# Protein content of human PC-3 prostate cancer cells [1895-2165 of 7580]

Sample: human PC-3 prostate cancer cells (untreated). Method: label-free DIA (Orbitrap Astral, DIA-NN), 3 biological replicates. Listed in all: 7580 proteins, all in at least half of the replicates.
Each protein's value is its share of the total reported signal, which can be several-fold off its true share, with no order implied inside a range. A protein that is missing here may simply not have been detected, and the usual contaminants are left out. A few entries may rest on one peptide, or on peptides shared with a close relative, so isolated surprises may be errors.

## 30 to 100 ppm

| gene | name |
| --- | --- |
| AASDHPPT | L-aminoadipate-semialdehyde dehydrogenase-phosphopantetheinyl transferase |
| ABHD14B | Putative protein-lysine deacylase ABHD14B |
| ABHD6 | Monoacylglycerol lipase ABHD6 |
| ACAA1 | 3-ketoacyl-CoA thiolase, peroxisomal |
| ACAA2 | 3-ketoacyl-CoA thiolase, mitochondrial |
| ADGRE5 | Adhesion G protein-coupled receptor E5 |
| ADNP | Activity-dependent neuroprotector homeobox protein |
| ADRM1 | Proteasomal ubiquitin receptor ADRM1 |
| ADSL | Adenylosuccinate lyase |
| AFG3L2 | Mitochondrial inner membrane m-AAA protease component AFG3L2 |
| AGPAT2 | 1-acyl-sn-glycerol-3-phosphate acyltransferase beta |
| AKAP8 | A-kinase anchor protein 8 |
| AKAP8L | A-kinase anchor protein 8-like |
| AKR7A2 | Aflatoxin B1 aldehyde reductase member 2 |
| ANKRD17/ANKHD1 | Ankyrin repeat domain-containing protein 17 |
| ANXA6 | Annexin |
| APEH | Acylamino-acid-releasing enzyme |
| APOOL | MICOS complex subunit MIC27 |
| ARHGEF1 | Rho guanine nucleotide exchange factor 1 |
| ASCC2 | Activating signal cointegrator 1 complex subunit 2 |
| ATAD1 | Outer mitochondrial transmembrane helix translocase |
| AUP1 | Lipid droplet-regulating VLDL assembly factor AUP1 |
| B4DH89 | cDNA FLJ55560, highly similar to Retinal dehydrogenase 2 |
| BAX | Apoptosis regulator BAX |
| BCAT1 | Branched-chain-amino-acid aminotransferase, cytosolic |
| BID | BH3-interacting domain death agonist |
| BPNT2 | Golgi-resident adenosine 3',5'-bisphosphate 3'-phosphatase |
| C11orf68 | UPF0696 protein C11orf68 |
| C8orf33 | UPF0488 protein C8orf33 |
| CAMK2D | Calcium/calmodulin-dependent protein kinase type II subunit delta |
| CASK | Peripheral plasma membrane protein CASK |
| CCNK | Cyclin-K |
| CDC73 | Parafibromin |
| CDIPT | CDP-diacylglycerol--inositol 3-phosphatidyltransferase |
| CISD2 | CDGSH iron-sulfur domain-containing protein 2 |
| CKAP5 | Cytoskeleton-associated protein 5 |
| CLPB | ClpB family mitochondrial disaggregase |
| COA6 | Cytochrome c oxidase assembly factor 6 homolog |
| COX7A2L | Cytochrome c oxidase subunit 7A2-like, mitochondrial |
| CPSF2 | Cleavage and polyadenylation specificity factor subunit 2 |
| CREG1 | Protein CREG1 |
| CRTAP | Cartilage-associated protein |
| CSK | Tyrosine-protein kinase CSK |
| CSNK2A2 | Casein kinase II subunit alpha' |
| CSTF1 | Cleavage stimulation factor subunit 1 |
| CTNNB1 | Catenin beta-1 |
| CUL3 | Cullin-3 |
| CUL4B | Cullin-4B |
| CWC15 | Spliceosome-associated protein CWC15 homolog |
| CYP51A1 | Lanosterol 14-alpha demethylase |
| CZIB | CXXC motif containing zinc binding protein |
| DAG1 | Dystroglycan 1 |
| DAP3 | Small ribosomal subunit protein mS29 |
| DCTN3 | Dynactin subunit 3 |
| DNAJC7 | DnaJ homolog subfamily C member 7 |
| DPYD | Dihydropyrimidine dehydrogenase [NADP(+)] |
| EEF1E1 | Eukaryotic translation elongation factor 1 epsilon-1 |
| EIF2B3 | Translation initiation factor eIF2B subunit gamma |
| EIF4A2 | Eukaryotic initiation factor 4A-II |
| ELAC2 | Zinc phosphodiesterase ELAC protein 2 |
| EML4 | Echinoderm microtubule-associated protein-like 4 |
| EPB41L1 | Band 4.1-like protein 1 |
| EPHA2 | Ephrin type-A receptor 2 |
| ERAP2 | Endoplasmic reticulum aminopeptidase 2 |
| ERGIC2 | Endoplasmic reticulum-Golgi intermediate compartment protein 2 |
| ERLIN2 | Erlin-2 |
| ERMP1 | Endoplasmic reticulum metallopeptidase 1 |
| EXOSC6 | Exosome complex component MTR3 |
| FAHD2A | Oxaloacetate tautomerase FAHD2A, mitochondrial |
| FN3KRP | Ketosamine-3-kinase |
| GATB | Glutamyl-tRNA(Gln) amidotransferase subunit B, mitochondrial |
| GBA1 | Lysosomal acid glucosylceramidase |
| GCLM | Glutamate--cysteine ligase regulatory subunit |
| GEMIN4 | Gem-associated protein 4 |
| GNA13 | Guanine nucleotide-binding protein subunit alpha-13 |
| GNL1 | Guanine nucleotide-binding protein-like 1 |
| GPT2 | Alanine aminotransferase 2 |
| GRAMD1C | Protein Aster-C |
| GTF3C4 | General transcription factor 3C polypeptide 4 |
| GYG1 | Glycogenin-1 |
| HAX1 | HCLS1-associated protein X-1 |
| HDGFL2/HDGFL3 | Hepatoma-derived growth factor-related protein 2 |
| HGH1 | Protein HGH1 homolog |
| HGS | Hepatocyte growth factor-regulated tyrosine kinase substrate |
| HMGN1 | Non-histone chromosomal protein HMG-14 |
| HNRNPA2B1 | Heterogeneous nuclear ribonucleoproteins A2/B1 |
| HPS5 | BLOC-2 complex member HPS5 |
| HSBP1 | Heat shock factor-binding protein 1 |
| HSPA14 | Heat shock 70 kDa protein 14 |
| HYPK | Huntingtin-interacting protein K |
| IBA57 | Iron-sulfur cluster assembly factor IBA57, mitochondrial |
| ICAM1 | Intercellular adhesion molecule 1 |
| IFIT5 | Interferon-induced protein with tetratricopeptide repeats 5 |
| IKBIP | Inhibitor of nuclear factor kappa-B kinase-interacting protein |
| INF2 | Inverted formin-2 |
| ISCU | Iron-sulfur cluster assembly enzyme ISCU |
| ITGA2 | Integrin alpha-2 |
| IVD | Isovaleryl-CoA dehydrogenase, mitochondrial |
| LAMTOR3 | Ragulator complex protein LAMTOR3 |
| LANCL1 | Glutathione S-transferase LANCL1 |
| LARP4B | La-related protein 4B |
| LARS2 | Leucine--tRNA ligase, mitochondrial |
| LAS1L | Ribosomal biogenesis protein LAS1L |
| LGALS3 | Galectin |
| LLPH | Protein LLP homolog |
| LMO7 | LIM domain only protein 7 |
| LSG1 | Large subunit GTPase 1 homolog |
| MAP1S | Microtubule-associated protein 1S |
| MAPKAPK3 | MAP kinase-activated protein kinase 3 |
| MAPRE3 | Microtubule-associated protein RP/EB family member 3 |
| MBOAT7 | Membrane-bound acylglycerophosphatidylinositol O-acyltransferase MBOAT7 |
| ME2 | NAD-dependent malic enzyme, mitochondrial |
| MEAF6 | Chromatin modification-related protein MEAF6 |
| MGST1 | Microsomal glutathione S-transferase 1 |
| MOB1B/MOB1A | MOB kinase activator 1B |
| MPG | DNA-3-methyladenine glycosylase |
| MPHOSPH8 | M-phase phosphoprotein 8 |
| MRM3 | rRNA methyltransferase 3, mitochondrial |
| MRPL15 | Large ribosomal subunit protein uL15m |
| MRPL30 | Large ribosomal subunit protein uL30m |
| MRPL46 | Large ribosomal subunit protein mL46 |
| MRPL49 | Large ribosomal subunit protein mL49 |
| MRPL53 | Large ribosomal subunit protein mL53 |
| MRPS31 | Small ribosomal subunit protein mS31 |
| MRPS35 | Small ribosomal subunit protein mS35 |
| MSRA | Mitochondrial peptide methionine sulfoxide reductase |
| MSTO1 | Protein misato homolog 1 |
| MTCH1 | Mitochondrial carrier homolog 1 |
| MTX3 | Metaxin-3 |
| MYL1/MYL3 | Myosin light chain 1/3, skeletal muscle isoform |
| MYO1G/MYO1D | Unconventional myosin-Ig |
| NAA10 | N-alpha-acetyltransferase 10 |
| NAA15 | N-alpha-acetyltransferase 15, NatA auxiliary subunit |
| NARS1 | Asparaginyl-tRNA synthetase 1 |
| NAT10 | RNA cytidine acetyltransferase |
| NCAPH | Condensin complex subunit 2 |
| NCLN | BOS complex subunit NCLN |
| NCOA5 | Nuclear receptor coactivator 5 |
| NCOR2 | Nuclear receptor corepressor 2 |
| NDRG3 | Protein NDRG3 |
| NDUFA9 | NADH dehydrogenase [ubiquinone] 1 alpha subcomplex subunit 9, mitochondrial |
| NDUFAF3 | NADH dehydrogenase [ubiquinone] 1 alpha subcomplex assembly factor 3 |
| NECTIN2 | Nectin-2 |
| NELFCD | Negative elongation factor C/D |
| NFS1 | Cysteine desulfurase |
| NGDN | Neuroguidin |
| NIP7 | 60S ribosome subunit biogenesis protein NIP7 homolog |
| NME7 | Nucleoside diphosphate kinase homolog 7 |
| NOB1 | RNA-binding protein NOB1 |
| NOC3L | Nucleolar complex protein 3 homolog |
| NOC4L | Nucleolar complex protein 4 homolog |
| NOL7 | U3 small nucleolar RNA-associated protein NOL7 |
| NOL9 | Polynucleotide 5'-hydroxyl-kinase NOL9 |
| NPC2 | NPC intracellular cholesterol transporter 2 |
| NR2C2AP | Nuclear receptor 2C2-associated protein |
| NT5C2 | Cytosolic purine 5'-nucleotidase |
| NT5DC2 | 5'-nucleotidase domain-containing protein 2 |
| NUP37 | Nucleoporin Nup37 |
| O95101 | Glutamyl-tRNA(Gln) amidotransferase subunit C, mitochondrial |
| OSBP | Oxysterol-binding protein 1 |
| OSBPL8 | Oxysterol-binding protein-related protein 8 |
| OXCT1/OXCT2 | Succinyl-CoA:3-ketoacid coenzyme A transferase 1, mitochondrial |
| PARD3 | Partitioning defective 3 homolog |
| PC | Pyruvate carboxylase, mitochondrial |
| PHACTR4 | Phosphatase and actin regulator 4 |
| PHC2 | Polyhomeotic-like protein 2 |
| PICALM | Phosphatidylinositol-binding clathrin assembly protein |
| PITRM1 | Presequence protease, mitochondrial |
| PLIN2 | Perilipin-2 |
| POGLUT1 | Protein O-glucosyltransferase 1 |
| POGLUT2 | Protein O-glucosyltransferase 2 |
| POLR2E | DNA-directed RNA polymerases I, II, and III subunit RPABC1 |
| POLR3F | DNA-directed RNA polymerase III subunit RPC6 |
| PPIL3 | Peptidyl-prolyl cis-trans isomerase-like 3 |
| PPP1CB | Serine/threonine-protein phosphatase PP1-beta catalytic subunit |
| PPP3CA | Protein phosphatase 3 catalytic subunit alpha |
| PPP3CB/PPP3CC/PPP3CA | Serine/threonine-protein phosphatase 2B catalytic subunit beta isoform |
| PPP3R1 | Calcineurin subunit B type 1 |
| PPP6R1 | Serine/threonine-protein phosphatase 6 regulatory subunit 1 |
| PREB | Guanine nucleotide-exchange factor SEC12 |
| PRKCA | Protein kinase C alpha type |
| PSMG2 | Proteasome assembly chaperone 2 |
| PSPH | Phosphoserine phosphatase |
| PTRH2 | Peptidyl-tRNA hydrolase 2, mitochondrial |
| PUM1 | Pumilio homolog 1 |
| PUS7 | Pseudouridylate synthase 7 homolog |
| QDPR | Dihydropteridine reductase |
| QTRT2 | Queuine tRNA-ribosyltransferase accessory subunit 2 |
| RALGAPB | Ral GTPase-activating protein subunit beta |
| RANBP3 | Ran-binding protein 3 |
| RBM27 | RNA-binding protein 27 |
| RBM42 | RNA-binding protein 42 |
| RBMS1/RBMS3 | RNA-binding motif, single-stranded-interacting protein 1 |
| RCN2 | Reticulocalbin-2 |
| RHOG | Rho-related GTP-binding protein RhoG |
| RHOT2 | Mitochondrial Rho GTPase 2 |
| RPF2 | Ribosome production factor 2 homolog |
| RPIA | Ribose-5-phosphate isomerase |
| RPS27L | Ribosomal protein eS27-like |
| RRP12 | RRP12-like protein |
| RRP1B | Ribosomal RNA processing protein 1 homolog B |
| RSF1 | Remodeling and spacing factor 1 |
| RSU1 | Ras suppressor protein 1 |
| RTN4IP1 | NAD(P)H oxidoreductase RTN4IP1, mitochondrial |
| SAE1 | SUMO-activating enzyme subunit 1 |
| SCLY | Selenocysteine lyase |
| SDHB | Succinate dehydrogenase [ubiquinone] iron-sulfur subunit, mitochondrial |
| SEC11A | Signal peptidase complex catalytic subunit SEC11A |
| SEC23B | Protein transport protein Sec23B |
| SERF2 | Small EDRK-rich factor 2 |
| SERPINB6/SERPINB8 | Serpin B6 |
| SH3GLB1 | Endophilin-B1 |
| SH3KBP1 | SH3 domain-containing kinase-binding protein 1 |
| SLC25A10 | Solute carrier family 25 member 10 |
| SLC35E1 | Solute carrier family 35 member E1 |
| SMAD1/SMAD5 | Mothers against decapentaplegic homolog 1 |
| SMARCC1 | SWI/SNF complex subunit SMARCC1 |
| SMARCD3/SMARCD2/SMARCD1 | SWI/SNF-related matrix-associated actin-dependent regulator of chromatin subfamily D member 3 |
| SMC2 | Structural maintenance of chromosomes protein 2 |
| SMG1 | Serine/threonine-protein kinase SMG1 |
| SMN1 | Survival motor neuron protein |
| SMYD3 | Histone-lysine N-methyltransferase SMYD3 |
| SOWAHC | Ankyrin repeat domain-containing protein SOWAHC |
| SP100/SP140L | Nuclear autoantigen Sp-100 |
| SPNS1 | Protein spinster homolog 1 |
| SSU72 | RNA polymerase II subunit A C-terminal domain phosphatase SSU72 |
| ST3GAL1 | CMP-N-acetylneuraminate-beta-galactosamide-alpha-2,3-sialyltransferase 1 |
| STK24 | Serine/threonine-protein kinase 24 |
| STK26/STK24 | Serine/threonine-protein kinase 26 |
| STX7 | Syntaxin-7 |
| SUN2 | SUN domain-containing protein 2 |
| SYNJ2BP | Synaptojanin-2-binding protein |
| SYT1/SYT2 | Synaptotagmin-1 |
| TBC1D15 | TBC1 domain family member 15 |
| TBC1D5 | TBC1 domain family member 5 |
| TBL3 | Transducin beta-like protein 3 |
| TEX10 | Testis-expressed protein 10 |
| THG1L | Probable tRNA(His) guanylyltransferase |
| THOC2 | THO complex subunit 2 |
| THUMPD1 | THUMP domain-containing protein 1 |
| TIMMDC1 | Complex I assembly factor TIMMDC1, mitochondrial |
| TM9SF3 | Transmembrane 9 superfamily member 3 |
| TMEM87A | Transmembrane protein 87A |
| TNPO3 | Transportin-3 |
| TRIP11 | Thyroid receptor-interacting protein 11 |
| TSC22D1/TSC22D2 | TSC22 domain family protein 1 |
| TSNAX | Translin-associated protein X |
| TST | Thiosulfate sulfurtransferase |
| TTLL12 | Tubulin--tyrosine ligase-like protein 12 |
| U2SURP | U2 snRNP-associated SURP motif-containing protein |
| UBE2G1 | Ubiquitin-conjugating enzyme E2 G1 |
| UBE2Q1 | Ubiquitin-conjugating enzyme E2 Q1 |
| UBL4A | Ubiquitin-like protein 4A |
| UBQLN2 | Ubiquilin-2 |
| UMPS | Uridine 5'-monophosphate synthase |
| UQCC2 | Ubiquinol-cytochrome c reductase complex assembly factor 2 |
| UQCC3 | Ubiquinol-cytochrome-c reductase complex assembly factor 3 |
| UQCC6 | Ubiquinol-cytochrome c reductase complex assembly factor 6 |
| USO1 | General vesicular transport factor p115 |
| VTI1B | Vesicle transport through interaction with t-SNAREs homolog 1B |
| WASF2 | Actin-binding protein WASF2 |
| WASHC1/WASH3P/WASH2P/… | WASH complex subunit 1 |
| WASHC2A/WASHC2C | WASH complex subunit 2A |
| WDR36 | WD repeat-containing protein 36 |
| YKT6 | Synaptobrevin homolog YKT6 |
| YY1 | Transcriptional repressor protein YY1 |
| ZC2HC1A | Zinc finger C2HC domain-containing protein 1A |
| ZC3H18 | Zinc finger CCCH domain-containing protein 18 |
| ZNF326 | DBIRD complex subunit ZNF326 |
| ZNF503 | Zinc finger protein 503 |
| ZNF706 | Zinc finger protein 706 |